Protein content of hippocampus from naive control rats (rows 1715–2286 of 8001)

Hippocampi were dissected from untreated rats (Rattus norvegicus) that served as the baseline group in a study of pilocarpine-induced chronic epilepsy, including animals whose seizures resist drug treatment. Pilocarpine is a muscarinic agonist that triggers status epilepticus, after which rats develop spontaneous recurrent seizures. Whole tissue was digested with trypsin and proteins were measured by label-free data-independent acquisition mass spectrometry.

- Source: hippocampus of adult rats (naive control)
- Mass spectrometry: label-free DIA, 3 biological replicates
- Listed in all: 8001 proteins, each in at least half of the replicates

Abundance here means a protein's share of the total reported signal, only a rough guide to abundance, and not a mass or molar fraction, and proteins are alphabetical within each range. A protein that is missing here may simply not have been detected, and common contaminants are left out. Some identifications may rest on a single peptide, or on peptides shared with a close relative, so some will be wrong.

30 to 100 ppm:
- Abhd14b, Putative protein-lysine deacylase ABHD14B
- Abhd16a, Phosphatidylserine lipase ABHD16A
- Abhd6, Monoacylglycerol lipase ABHD6
- Ablim2, Actin-binding LIM protein 2
- Acaa1b/Acaa1a, 3-ketoacyl-CoA thiolase B, peroxisomal
- Acaa2, 3-ketoacyl-CoA thiolase, mitochondrial
- Acan, Aggrecan core protein
- Acot13, Acyl-coenzyme A thioesterase 13
- Acot2, Acyl-coenzyme A thioesterase 2, mitochondrial
- Acsl1, Long-chain-fatty-acid--CoA ligase 1
- Acss1, Acetyl-coenzyme A synthetase
- Actr10, Actin related protein 10
- Actr1b, Actin related protein 1B
- Adcy9, Adenylate cyclase type 9
- Adgrb3, Adhesion G protein-coupled receptor B3
- Adk, Adenosine kinase
- Ado, 2-aminoethanethiol dioxygenase
- Adrm1, Proteasomal ubiquitin receptor ADRM1
- Agap1, ArfGAP with GTPase domain, ankyrin repeat and PH domain 1
- Agfg1, Arf-GAP domain and FG repeat-containing protein 1
- Agpat3, 1-acylglycerol-3-phosphate O-acyltransferase 3 (Predicted), isoform CRA_b
- Aifm1, Apoptosis-inducing factor 1, mitochondrial
- Aimp2, Aminoacyl tRNA synthase complex-interacting multifunctional protein 2
- Aip, AH receptor-interacting protein
- Ajm1
- Akap12, A-kinase anchor protein 12
- Akap7, A-kinase anchor protein 7 isoforms delta and gamma
- Akt1, RAC-alpha serine/threonine-protein kinase
- Aldh18a1, Delta-1-pyrroline-5-carboxylate synthase
- Aldh3a2, Aldehyde dehydrogenase family 3 member A2
- Aldh4a1, Delta-1-pyrroline-5-carboxylate dehydrogenase, mitochondrial
- Alg2, Alpha-1,3/1,6-mannosyltransferase ALG2
- Anxa4, Annexin A4
- Anxa7, Annexin
- Ap3s1, Adaptor-related protein complex 3, sigma 1 subunit (Predicted), isoform CRA_b
- Apeh, Acylamino-acid-releasing enzyme
- Apex1, DNA repair nuclease/redox regulator APEX1
- Aplp2, Amyloid beta precursor like protein 2
- Appl2, DCC-interacting protein 13-beta
- Arfip2, Arfaptin-2
- Arhgap35, Rho GTPase-activating protein 35
- Arhgap44, Rho GTPase-activating protein 44
- Arhgef17, Rho guanine nucleotide exchange factor 17
- Arl1, ADP-ribosylation factor-like protein 1
- Arsb, Arylsulfatase B
- Asap2, ArfGAP with SH3 domain, ankyrin repeat and PH domain 2
- Asns, Asparagine synthetase [glutamine-hydrolyzing]
- Atad1, Outer mitochondrial transmembrane helix translocase
- Atp4a, Potassium-transporting ATPase alpha chain 1
- Atp9a, Phospholipid-transporting ATPase
- Avl9, AVL9 cell migration associated
- Bcap31, B-cell receptor-associated protein
- Bckdha, 2-oxoisovalerate dehydrogenase subunit alpha, mitochondrial
- Bicd1, BICD cargo adaptor 1
- Blmh, Bleomycin hydrolase
- Blvra, Biliverdin reductase A
- Bmpr2, receptor protein serine/threonine kinase
- Bphl, Biphenyl hydrolase like
- Brsk2, Serine/threonine-protein kinase BRSK2
- Btbd8, BTB/POZ domain-containing protein 8
- Btf3l4, Transcription factor BTF3
- Bzw1, eIF5-mimic protein 2
- C19h1orf198, DUF4706 domain-containing protein
- Cab39l, Calcium binding protein 39-like
- Cacna1b, Voltage-dependent N-type calcium channel subunit alpha-1B
- Cacna2d3, Voltage-dependent calcium channel subunit alpha-2/delta-3
- Cacnb4, Voltage-dependent L-type calcium channel subunit beta-4
- Cacng2, Voltage-dependent calcium channel gamma-2 subunit
- Cacng8, Voltage-dependent calcium channel gamma-8 subunit
- Camlg, Guided entry of tail-anchored proteins factor CAMLG
- Camsap2, Calmodulin-regulated spectrin-associated protein 2
- Cav1, Caveolin-1
- Cavin1, Caveolae-associated protein 1
- Cbr3, Carbonyl reductase [NADPH] 3
- Cbx3, Chromobox homolog 3 (HP1 gamma homolog, Drosophila)
- Ccsap, Similar to 1700054N08Rik protein (Predicted)
- Cd34
- Cdh4, Cadherin-4
- Celsr2, Cadherin EGF LAG seven-pass G-type receptor 2
- Cep170, Centrosomal protein of 170 kDa
- Cetn2, Centrin 2, isoform CRA_a
- Chl1, Neural cell adhesion molecule L1-like protein
- Chordc1, Cysteine and histidine-rich domain-containing protein 1
- Cit, Citron rho-interacting kinase
- Clic4, Chloride intracellular channel protein 4
- Clip2, CAP-Gly domain-containing linker protein 2
- Clstn1, Calsyntenin-1
- Cnot1, CCR4-NOT transcription complex subunit 1
- Cntfr, Ciliary neurotrophic factor receptor subunit alpha
- Cntn2, Contactin-2
- Coa3, Cytochrome c oxidase assembly factor 3
- Col6a2, Collagen alpha-2(VI) chain
- Copb1, Coatomer subunit beta
- Copb2, Coatomer subunit beta'
- Cope, Coatomer subunit epsilon
- Cops2, COP9 signalosome complex subunit 2
- Cops8, COP9 signalosome complex subunit 8
- Coq9, Ubiquinone biosynthesis protein COQ9, mitochondrial
- Cpq, Carboxypeptidase Q
- Crat, Carnitine O-acetyltransferase
- Crip1, Cysteine-rich protein 1
- Crkl, Crk-like protein
- Cryab, Alpha-crystallin B chain
- Csde1, Cold shock domain-containing protein E1
- Csnk1d, Casein kinase I isoform delta
- Csnk2a2, Casein kinase II subunit alpha
- Ctnna1, Catenin alpha-1
- Ctnnd1, Catenin delta 1
- Cttnbp2, Cortactin-binding protein 2
- Cuta, Protein CutA
- Cygb, Cytoglobin
- Cyld, Ubiquitin carboxyl-terminal hydrolase CYLD
- Cyth2, Cytohesin-2
- Czib, CXXC motif containing zinc binding protein
- Dad1, Dolichyl-diphosphooligosaccharide--protein glycosyltransferase subunit DAD1
- Dclk2, Serine/threonine-protein kinase DCLK2
- Dctn4, Dynactin subunit 4
- Ddost, Dolichyl-diphosphooligosaccharide--protein glycosyltransferase 48 kDa subunit
- Denr, Density-regulated protein
- Dgkb, Diacylglycerol kinase beta
- Dhrs7, Dehydrogenase/reductase 7
- Dip2b, Disco-interacting protein 2 homolog B
- Diras1, RCG29222
- Dkk3, Dickkopf-related protein 3
- Dmwd, DM1 locus, WD repeat containing
- Dmxl1, DmX-like protein 1
- Dnaja1, DnaJ homolog subfamily A member 1
- Dnaja3, DnaJ homolog subfamily A member 3, mitochondrial
- Dnaja4, DnaJ (Hsp40) homolog, subfamily A, member 4
- Dnajc11, DnaJ homolog subfamily C member 11
- Dnajc19, Mitochondrial import inner membrane translocase subunit TIM14
- Dock10, Dedicator of cytokinesis 10
- Dock4, Dedicator of cytokinesis protein 4
- Dpm1, Dolichol-phosphate mannosyltransferase subunit 1
- Dpp7, Dipeptidyl peptidase 2
- Dtna, Dystrobrevin, alpha
- Ech1, Delta(3,5)-Delta(2,4)-dienoyl-CoA isomerase, mitochondrial
- Echdc1, Ethylmalonyl-CoA decarboxylase
- Eci2, Enoyl-CoA delta isomerase 2
- Edf1, Endothelial differentiation-related factor 1
- Eea1, Early endosome antigen 1
- Efr3b
- Ehd4, EH-domain containing 4
- Eif1, Eukaryotic translation initiation factor 1
- Eif2s3, Eukaryotic translation initiation factor 2 subunit 3, X-linked
- Eif3a, Eukaryotic translation initiation factor 3 subunit A
- Eif3d, Eukaryotic translation initiation factor 3 subunit D
- Eif3e, Eukaryotic translation initiation factor 3 subunit E
- Eif3i, Eukaryotic translation initiation factor 3 subunit I
- Eif3j, Eukaryotic translation initiation factor 3 subunit J
- Eif3l, Eukaryotic translation initiation factor 3 subunit L
- Eif4a3, Eukaryotic initiation factor 4A-III
- Eif5, Eukaryotic translation initiation factor 5
- Eipr1, EARP and GARP complex-interacting protein 1
- Elfn2, Extracellular leucine-rich repeat and fibronectin type III domain containing 2
- Elmo2, Engulfment and cell motility 2
- Elp1, Elongator complex protein 1
- Emb, Embigin
- Emc7, Endoplasmic reticulum membrane protein complex subunit 7
- Emc8, ER membrane protein complex subunit 8
- Emd, Emerin
- ENSRNOG00000066636, Peptidyl-prolyl cis-trans isomerase
- Erg28, Similar to HSPC288 (Predicted), isoform CRA_b
- Ergic1, Endoplasmic reticulum-Golgi intermediate compartment protein
- Erh, Enhancer of rudimentary homolog
- Ero1a, ERO1-like protein alpha
- Etf1, Eukaryotic peptide chain release factor subunit 1
- Ethe1, Persulfide dioxygenase ETHE1, mitochondrial
- Exoc3, Exocyst complex component 3
- Exoc7, Exocyst complex component 7
- Exoc8, Exocyst complex component 8
- Exog, Nuclease EXOG, mitochondrial
- Faah, Fatty-acid amide hydrolase 1
- Faf2, FAS-associated factor 2
- Fah, Fumarylacetoacetase
- Faim2, Protein lifeguard 2
- Fam171a2, Family with sequence similarity 171, member A2
- Fam241b, Family with sequence similarity 241 member B
- Fam45a, Fam45a protein
- Fam81a, Protein FAM81A
- Fam98a, Protein FAM98A
- Farsb, Phenylalanine--tRNA ligase beta subunit
- Fbxl16, F-box/LRR-repeat protein 16
- Fbxo6, F-box only protein 6
- Fgf12, Fibroblast growth factor 12
- Fhad1, Forkhead associated phosphopeptide binding domain 1
- Fhl1, Four and a half LIM domains protein 1
- Fkbp15, peptidylprolyl isomerase
- Flnb, Filamin B
- Flnc, Filamin-C
- Fmnl1, Formin-like 1
- Fubp1, Far upstream element-binding protein 1
- G2, RIKEN cDNA D430041D05 gene like
- Gabbr1, Gamma-aminobutyric acid type B receptor subunit 1
- Gabrb1, Gamma-aminobutyric acid receptor subunit beta-1
- Gabrb3, Gamma-aminobutyric acid receptor subunit beta-3
- Galk1, Galactokinase
- Gart, Trifunctional purine biosynthetic protein adenosine-3
- Gatd1, Glutamine amidotransferase-like class 1 domain-containing protein 1
- Gcdh, Glutaryl-CoA dehydrogenase, mitochondrial
- Gclc, Glutamate--cysteine ligase catalytic subunit
- Gfod1
- Gga1, Golgi associated, gamma adaptin ear containing, ARF binding protein 1
- Gjc2, Gap junction gamma-2 protein
- Gla, Alpha-galactosidase
- Glg1, Golgi apparatus protein 1
- Glrx5, Glutaredoxin-related protein 5, mitochondrial
- GLTP, Glycolipid transfer protein
- Gmpr, GMP reductase 1
- Gnb4, Guanine nucleotide-binding protein subunit beta-4
- Gnl1, Guanine nucleotide-binding protein-like 1
- Gnpda1, Glucosamine-6-phosphate isomerase
- Gopc, Golgi-associated PDZ and coiled-coil motif-containing protein
- Gorasp2, Golgi reassembly-stacking protein 2
- Gpc1, Glypican-1
- Gpt, Alanine aminotransferase 1
- Gpx1, Glutathione peroxidase 1
- Grhpr, Glyoxylate reductase/hydroxypyruvate reductase
- Gria1, Glutamate receptor 1
- Gria4, Glutamate receptor
- Grik2, Glutamate receptor ionotropic, kainate 2
- Grin2a, Glutamate receptor ionotropic, NMDA 2A
- Gripap1, GRIP1-associated protein 1
- Grk2, Beta-adrenergic receptor kinase 1
- Grpel1, GrpE protein homolog 1, mitochondrial
- Grsf1, G-rich sequence factor 1
- Gsk3a, Glycogen synthase kinase-3 alpha
- Gsr, Glutathione reductase
- Gstk1, Glutathione S-transferase kappa 1
- Gstz1, Maleylacetoacetate isomerase
- Gucy1b1, Guanylate cyclase soluble subunit beta-1
- Gyg1, Glycogenin-1
- Hdac1, Histone deacetylase 1
- Hdhd2, Immediate early response 3-interacting protein 1
- Hdlbp, Vigilin
- Hectd3, E3 ubiquitin-protein ligase HECTD3
- Hexb, Beta-hexosaminidase subunit beta
- Hibch, 3-hydroxyisobutyryl-CoA hydrolase, mitochondrial
- Hint3, Adenosine 5'-monophosphoramidase HINT3
- Hmgb3, High mobility group box 3 like 1
- Hmox2, Heme oxygenase 2
- Hnrnpf, Heterogeneous nuclear ribonucleoprotein F
- Hnrnpr, Heterogeneous nuclear ribonucleoprotein Q
- Hp1bp3, Heterochromatin protein 1-binding protein 3
- Hsd17b12, Very-long-chain 3-oxoacyl-CoA reductase
- Hsdl1, Inactive hydroxysteroid dehydrogenase-like protein 1
- Htra2, Serine protease HTRA2, mitochondrial
- Hycc2, Hyccin PI4KA lipid kinase complex subunit 2
- Iah1, Isoamyl acetate-hydrolyzing esterase 1 homolog
- Ilf2, Interleukin enhancer-binding factor 2
- Ilf3, Interleukin enhancer-binding factor 3
- Inpp1, Inositol polyphosphate 1-phosphatase
- Inpp4a, Inositol polyphosphate-4-phosphatase type I A
- Ipcef1, Interactor protein for cytohesin exchange factors 1
- Ipo5, Importin 5
- Ipo7, Importin 7 (Predicted), isoform CRA_c
- Irgq, Immunity-related GTPase Q
- Isoc1, Isochorismatase domain-containing protein 1
- Ist1, IST1 homolog
- Isyna1, Inositol-3-phosphate synthase 1
- Itgav, Integrin alpha-V
- Itpr1, Inositol 1,4,5-trisphosphate-gated calcium channel ITPR1
- Itsn1, Intersectin-1
- Kalrn, Kalirin
- Kars1, Lysine--tRNA ligase
- Kcna3, Potassium voltage-gated channel subfamily A member 3
- Kcnip4, Kv channel-interacting protein 4
- Kcnma1, Calcium-activated potassium channel subunit alpha-1
- Kiaa1671, KIAA1671 homolog
- Kif1a, Kinesin-like protein KIF1A
- Kif21a, Kinesin family member 21A
- Kif5b, Kinesin-1 heavy chain
- Klc2, Kinesin light chain
- Kpna1, Importin subunit alpha-5
- Lamtor5, Ragulator complex protein LAMTOR5
- Lars1, leucine--tRNA ligase
- Lcmt1, Leucine carboxyl methyltransferase 1
- Lcp1, Lymphocyte cytosolic protein 1
- Llgl1, Lethal(2) giant larvae protein homolog 1
- Lman2, Lman2 protein
- Lmnb2, Lamin B2
- Lmtk3, non-specific serine/threonine protein kinase
- LOC108352322, Ferritin heavy chain-like
- Lrrc47, Leucine rich repeat containing 47
- Lrrc57, Leucine-rich repeat-containing protein 57
- Lsm3, U6 snRNA-associated Sm-like protein LSm3
- Ltbp1, Latent-transforming growth factor beta-binding protein 1
- Madd, MAP kinase-activating death domain protein
- Magoh, Protein mago nashi homolog
- Mapk8ip3, C-Jun-amino-terminal kinase-interacting protein 3
- Mark1, Serine/threonine-protein kinase MARK1
- Mat2b, Methionine adenosyltransferase 2 subunit beta
- Mblac2, Acyl-coenzyme A thioesterase MBLAC2
- Mdp1, Magnesium-dependent phosphatase 1
- Mecp2, Methyl-CpG-binding protein 2
- Mesd, LRP chaperone MESD
- Mfge8, Lactadherin
- Mras, Ras-related protein M-Ras
- Mri1, Methylthioribose-1-phosphate isomerase
- Mtcl3, MTCL family member 3
- Mtfr1l, Mitochondrial fission regulator 1-like
- Mthfd1l, Monofunctional C1-tetrahydrofolate synthase, mitochondrial
- Mtor, Serine/threonine-protein kinase mTOR
- Mtx3
- Mvp, Major vault protein
- Mydgf, Myeloid-derived growth factor
- Myh11, Myosin heavy chain 11
- Myo18a, Unconventional myosin-XVIIIa
- Myo6, Unconventional myosin-VI
- Nampt, Nicotinamide phosphoribosyltransferase
- Nans, N-acetylneuraminate-9-phosphate synthase
- Nck2, Cytoplasmic protein
- Nckipsd, NCK interacting protein with SH3 domain
- Ndrg1, Protein NDRG1
- Ndufaf5, Arginine-hydroxylase NDUFAF5, mitochondrial
- Nedd4l, E3 ubiquitin-protein ligase NEDD4-like
- Nenf, Neudesin
- Nfs1, Cysteine desulfurase
- Nmt1, Glycylpeptide N-tetradecanoyltransferase 1
- Nmt2, Glycylpeptide N-tetradecanoyltransferase
- Nomo1, Nodal modulator 1
- Nrdc, Nardilysin
- Nucb1, Nucleobindin-1
- Nucks1, Nuclear ubiquitous casein and cyclin-dependent kinase substrate 1
- Nudcd2, NudC domain-containing protein 2
- Nudt14, Uridine diphosphate glucose pyrophosphatase NUDT14
- Nudt19, Acyl-coenzyme A diphosphatase NUDT19
- Nudt2, Bis(5'-nucleosyl)-tetraphosphatase [asymmetrical]
- Nudt9, ADP-ribose pyrophosphatase, mitochondrial
- Nuf2, Kinetochore protein Nuf2
- Numbl, Numb-like protein
- Ociad2, OCIA domain containing 2
- Oga, Protein O-GlcNAcase
- Osbp, Oxysterol-binding protein
- Pabpc4, Polyadenylate-binding protein
- Paics, Bifunctional phosphoribosylaminoimidazole carboxylase/phosphoribosylaminoimidazole succinocarboxamide synthetase
- Pam16, Mitochondria-associated granulocyte macrophage CSF-signaling molecule
- Pdcd5, Programmed cell death protein 5
- Pde6d, Retinal rod rhodopsin-sensitive cGMP 3',5'-cyclic phosphodiesterase subunit delta
- Pdlim5, PDZ and LIM domain protein 5
- Pdpk1, 3-phosphoinositide-dependent protein kinase 1
- Pdpr, Pyruvate dehydrogenase phosphatase regulatory subunit, mitochondrial
- Pef1, Peflin
- Pepd, Xaa-Pro dipeptidase
- Pex5l, PEX5-related protein
- Pfas, Phosphoribosylformylglycinamidine synthase
- Pfdn5, Prefoldin subunit 5
- Pgam5, Serine/threonine-protein phosphatase PGAM5, mitochondrial
- Pgm2, Pgm2 protein
- Pgrmc2, Membrane-associated progesterone receptor component 2
- Pick1, PRKCA-binding protein
- Pik3c3, Phosphatidylinositol 3-kinase catalytic subunit type 3
- Pitpnm1, Membrane-associated phosphatidylinositol transfer protein 1
- Pitrm1, Presequence protease, mitochondrial
- Pkia, cAMP-dependent protein kinase inhibitor alpha
- Pkp4
- Plgrkt, Plasminogen receptor (KT)
- Plppr4, Phospholipid phosphatase-related protein type 4
- Plxna1, Plexin-A1
- Plxnb2, Plexin-B2
- Pmch, Pro-MCH
- Pnma8b, Similar to KIAA1183 protein (Predicted)
- Pnpo, Pyridoxine-5'-phosphate oxidase
- Pon2, Serum paraoxonase/arylesterase 2
- Ppif, Peptidyl-prolyl cis-trans isomerase F, mitochondrial
- Ppm1e, Protein phosphatase 1E
- Ppm1f, Protein phosphatase 1F
- Ppp1r12a, Protein phosphatase 1 regulatory subunit 12A
- Prickle2
- Prkaa2, 5'-AMP-activated protein kinase catalytic subunit alpha-2
- Prkar1b, cAMP-dependent protein kinase type I-beta regulatory subunit
- Prkca, Protein kinase C alpha type
- Prkcd, Protein kinase C delta type
- Prmt1, Protein arginine N-methyltransferase 1
- Prmt3, Protein arginine N-methyltransferase 3
- Prmt8
- Prodh, Proline dehydrogenase
- Prpf38b, Pre-mRNA-splicing factor 38B
- Prpf8, Pre-mRNA-processing-splicing factor 8
- Prrt1, Proline-rich transmembrane protein 1
- Prune2, Protein prune homolog 2
- Prxl2b, Prostamide/prostaglandin F synthase
- Psd, PH and SEC7 domain-containing protein 1
- Psmc6, 26S proteasome regulatory subunit 10B
- Psmd1, 26S proteasome non-ATPase regulatory subunit 1
- Psmd9, 26S proteasome non-ATPase regulatory subunit 9
- Psmf1, Proteasome inhibitor PI31 subunit
- Psph, Phosphoserine phosphatase
- Ptgfrn, Prostaglandin F2 receptor negative regulator
- Ptgr3, 15-oxoprostaglandin 13-reductase
- Ptk2, Focal adhesion kinase 1
- Ptpra, Receptor-type tyrosine-protein phosphatase alpha
- Ptprf, Receptor-type tyrosine-protein phosphatase F
- Ptprs, Receptor-type tyrosine-protein phosphatase S
- Puf60, Poly(U)-binding-splicing factor PUF60
- Purg, Purine-rich element-binding protein gamma
- Q71DI1, Dermcidin
- Qki, KH domain-containing RNA-binding protein QKI
- Rab11fip2, Rab11 family-interacting protein 2
- Rab11fip5, Rab11 family-interacting protein 5
- Rab23, Ras-related protein Rab-23
- Rab39a, small monomeric GTPase
- Rab3gap1, Rab3 GTPase-activating protein catalytic subunit
- Rab3gap2, Rab3 GTPase-activating protein non-catalytic subunit
- Rab4a, Ras-related protein Rab-4A
- Rab4b, Ras-related protein Rab-4B
- Rab5b, small monomeric GTPase
- Rac3, Rac family small GTPase 3
- Ralgapb, Ral GTPase-activating protein subunit beta
- Rbm25
- Rbmxl1/Rbmxrtl, RNA binding motif protein, X-linked-like-1
- Rdx, Radixin
- Reep1, Receptor expression-enhancing protein
- Reep2, Receptor expression-enhancing protein
- Relch, RAB11-binding protein RELCH
- Rer1, Protein RER1
- Rgs6, Regulator of G-protein signaling 6
- Rilpl1, RILP-like protein 1
- Rmdn3, Regulator of microtubule dynamics protein 3
- Rock2, Rho-associated protein kinase 2
- Romo1, Reactive oxygen species modulator 1
- Rpl28, Large ribosomal subunit protein eL28
- Rpl29, Large ribosomal subunit protein eL29
- Rpl30, Large ribosomal subunit protein eL30
- Rpl36a, Large ribosomal subunit protein eL42
- Rpl9, Large ribosomal subunit protein uL6
- Rpn2, Dolichyl-diphosphooligosaccharide--protein glycosyltransferase subunit 2
- Rps29, Small ribosomal subunit protein uS14
- Rras, Ras-related protein R-Ras
- Rras2, RCG40097
- Ryr2, Ryanodine receptor 2
- S100a10, Protein S100-A10
- Sarm1, NAD(+) hydrolase SARM1
- Scg5, Neuroendocrine protein 7B2
- Scn2a
- Sco1, Similar to SCO cytochrome oxidase deficient homolog 1 (Yeast) (Predicted)
- Sdcbp, Syntenin-1
- Sec11c, Signal peptidase complex catalytic subunit SEC11C
- Sec13, Protein SEC13 homolog
- Sec23a, Protein transport protein SEC23
- Sec23ip, SEC23-interacting protein
- Sec24c, SEC24 homolog C, COPII coat complex component
- Sec31a, Protein transport protein Sec31A
- Sec61b, Protein transport protein Sec61 subunit beta
- Selenbp1, Methanethiol oxidase
- Sephs2
- Setd7, Histone-lysine N-methyltransferase SETD7
- Sez6l2, Seizure 6-like protein 2
- Sf3b3, Splicing factor 3B subunit 3
- Sh3bgrl2, SH3 domain-binding glutamic acid-rich-like protein
- Shank1, SH3 and multiple ankyrin repeat domains protein 1
- Shfl, Shiftless antiviral inhibitor of ribosomal frameshifting protein homolog
- Shmt2, Serine hydroxymethyltransferase
- Shroom2, Protein Shroom2
- Siae, Sialate O-acetylesterase
- Sipa1l1, Signal-induced proliferation-associated 1-like protein 1
- Slc12a2, Solute carrier family 12 member 2
- Slc16a1, Monocarboxylate transporter 1
- Slc20a2, Sodium-dependent phosphate transporter 2
- Slc25a25, Mitochondrial adenyl nucleotide antiporter SLC25A25
- Slc25a31, ADP/ATP translocase
- Slc25a46, Mitochondrial outer membrane protein SLC25A46
- Slc2a13, Proton myo-inositol cotransporter
- Slc38a3, Sodium-coupled neutral amino acid transporter 3
- Slc44a1, Choline transporter-like protein 1
- Slc44a2, Choline transporter-like protein 2
- Slc6a15, Sodium-dependent neutral amino acid transporter B(0)AT2
- Slc9a1, Sodium/hydrogen exchanger 1
- Slirp, SRA stem-loop-interacting RNA-binding protein, mitochondrial
- Slk, STE20-like serine/threonine-protein kinase
- Smap2, Stromal membrane-associated protein 1-like
- Smdt1, Essential MCU regulator, mitochondrial
- Sms, Spermine synthase
- Snap29, Synaptosomal-associated protein 29
- Sncg, Gamma-synuclein
- Snrpa, U1 small nuclear ribonucleoprotein A
- Snrpd1, Small nuclear ribonucleoprotein Sm D1
- Snrpd2, Small nuclear ribonucleoprotein Sm D2
- Snrpg, Small nuclear ribonucleoprotein G
- Snta1, Alpha-1-syntrophin
- Snx2
- Snx30, Sorting nexin-30
- Snx5, Sorting nexin-5
- Snx6, Sorting nexin
- Sorbs1, Sorbin and SH3 domain containing 1
- Sord, Sorbitol dehydrogenase
- Sort1, Sortilin
- Spcs1
- Spcs2, Signal peptidase complex subunit 2
- Specc1, Sperm antigen with calponin homology and coiled-coil domains 1
- Sptb, Spectrin beta chain
- Src, Proto-oncogene tyrosine-protein kinase Src
- Srgap3, SLIT-ROBO Rho GTPase activating protein 3
- Srsf5, Serine/arginine-rich splicing factor 5
- Srsf7, Serine/arginine-rich splicing factor 7
- Ssb, Lupus La protein homolog
- Ssbp1, Single-stranded DNA-binding protein, mitochondrial
- Ssr4, Translocon-associated protein subunit delta
- Stard10, START domain-containing protein 10
- Stat5b, Signal transducer and activator of transcription 5B
- Stk39, STE20/SPS1-related proline-alanine-rich protein kinase
- Strn3, Striatin-3
- Strn4
- Stt3b, Dolichyl-diphosphooligosaccharide--protein glycosyltransferase subunit STT3B
- Stub1, E3 ubiquitin-protein ligase CHIP
- Stum, RCG20461
- Stx12, Syntaxin-12
- Stx6, Syntaxin-6
- Sumo1, Small ubiquitin-related modifier 1
- Susd2, Sushi domain containing 2
- Syn3, Synapsin-3
- Synj2bp, Synaptojanin-2-binding protein
- Syt12, Synaptotagmin-12
- Tars1, Threonine--tRNA ligase 1, cytoplasmic
- Tbc1d24, TBC1 domain family member 24
- Tenm4, Teneurin transmembrane protein 4
- Tfam, Transcription factor A, mitochondrial
- Thtpa, Thiamine-triphosphatase
- Timm50, Mitochondrial import inner membrane translocase subunit TIM50
- Tmco1, Calcium load-activated calcium channel
- Tmed10, Transmembrane emp24 domain-containing protein 10
- Tmem109, Voltage-gated monoatomic cation channel TMEM109
- Tmod1, Tropomodulin 1
- Tmpo, Lamina-associated polypeptide 2, isoform beta
- Tmx1, Thioredoxin-related transmembrane protein 1
- Tmx2, Thioredoxin-related transmembrane protein 2
- Tmx3, protein disulfide-isomerase
- Tnik, non-specific serine/threonine protein kinase
- Tnpo2, Transportin 2 (Importin 3, karyopherin beta 2b) (Predicted)
- Tom1, Target of myb1 membrane trafficking protein
- Tomm22, Mitochondrial import receptor subunit TOM22 homolog
- Tomm40, Mitochondrial import receptor subunit TOM40 homolog
- Tpd52l2, Tumor protein D54
- Trappc5, Trafficking protein particle complex subunit 5
- Trappc6b, Trafficking protein particle complex subunit 6B
- Trim3, Tripartite motif-containing protein 3
- Trim9, E3 ubiquitin-protein ligase TRIM9
- Trio, Triple functional domain protein
- Tsg101, Tumor susceptibility gene 101 protein
- Ttc7b, Tetratricopeptide repeat domain 7B
- Ttyh3, Protein tweety homolog
- Tusc2, RCG25747
- Uap1, UDP-N-acetylglucosamine pyrophosphorylase 1
- Uba3, NEDD8-activating enzyme E1 catalytic subunit
- Uba5, Ubiquitin-like modifier-activating enzyme 5
- Ube2i, SUMO-conjugating enzyme UBC9
- Ubxn1, UBX domain-containing protein 1
- Uchl3, Ubiquitin carboxyl-terminal hydrolase isozyme L3
- Ufd1, Ubiquitin recognition factor in ER-associated degradation protein 1
- Uggt1, UDP-glucose:glycoprotein glucosyltransferase 1
- Upf1, Regulator of nonsense transcripts 1
- Urod, Uroporphyrinogen decarboxylase
- Usp24, ubiquitinyl hydrolase 1
- Usp7, Ubiquitin carboxyl-terminal hydrolase 7
- Vars1, Valine--tRNA ligase
- Vps33a, Vacuolar protein sorting-associated protein 33A
- Vps45, Vacuolar protein sorting-associated protein 45
- Wasf3, Wiskott-Aldrich syndrome protein family member
- Wdfy1, WD repeat and FYVE domain-containing protein 1
- Wdr45b, WD repeat domain phosphoinositide-interacting protein 3
- Wdr77, Methylosome protein WDR77
- Wipf3, WAS/WASL-interacting protein family member 3
- Wipi2, WD repeat domain phosphoinositide-interacting protein 2
- Xdh, Xanthine dehydrogenase/oxidase
- Xpnpep1, Xaa-Pro aminopeptidase 1
- Xpo5, Exportin-5
- Xpo7, Exportin 7
- Yars2, Tyrosine--tRNA ligase, mitochondrial
- Zc2hc1a, Zinc finger C2HC domain-containing protein 1A
- Znrd2, Mammary tumor virus receptor 2, isoform CRA_a
- Zwint, Outer kinetochore KNL1 complex subunit ZWINT
- Zyx, Zyxin